## Adenylate kinase 2, mitochondrial (AK2), Bos taurus [P08166]

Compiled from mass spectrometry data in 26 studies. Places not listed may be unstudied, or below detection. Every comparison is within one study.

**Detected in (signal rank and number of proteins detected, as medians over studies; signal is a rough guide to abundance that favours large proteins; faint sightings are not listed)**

  4-6 cell embryo: #110 of 1600 (1 study)
  rumen epithelium: #160 of 3000 (1 study)
  cumulus cells: #150 of 2100 (1 study)
  soft palate epithelial cells (Bos taurus with Foot-and-mouth disease virus): #170 of 2400 (1 study)
  kidney: #260 of 5200 (1 study)
  8-12 cell embryo: #160 of 1600 (1 study)
  MDBK cells (Bos taurus with Caprine alphaherpesvirus 1): #250 of 3100 (1 study)
  testis: #330 of 4400 (1 study)
  rumen wall: #120 of 560 (1 study)
  MDBK cells: #300 of 3100 (1 study)
  embryo: #250 of 1700 (1 study)
  endometrial epithelial cells: #290 of 1700 (1 study)
  arcuate nucleus: #490 of 4300 (1 study)
  liver: #240 of 720 (1 study)
  blastocyst: #410 of 2200 (2 studies, 330 to 500)
  myoblasts: #720 of 4800 (1 study)
  corpus luteum: #470 of 1700 (1 study)
  oocytes: #290 of 560 (1 study)
  granulosa cells: #800 of 4100 (1 study)
  sperm: #550 of 1700 (3 studies, 510 to 700)
  milk somatic cells: #520 of 1500 (1 study)
  longissimus thoracis muscle: #350 of 600 (1 study)
  skeletal muscle: #550 of 940 (1 study)
  anterior pituitary: #1200 of 3800 (1 study)
  submandibular gland: #1600 of 3100 (1 study)

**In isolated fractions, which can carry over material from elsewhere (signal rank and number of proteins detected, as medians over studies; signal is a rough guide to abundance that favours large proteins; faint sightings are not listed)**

  heart, mitochondria: #140 of 3500 (1 study)
  liver, membranes: #270 of 1000 (1 study)

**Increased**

  estrous cycle day 8-12 vs day 5-7, in corpus luteum of German Fleckvieh dairy cows: 1.7-fold (n=8)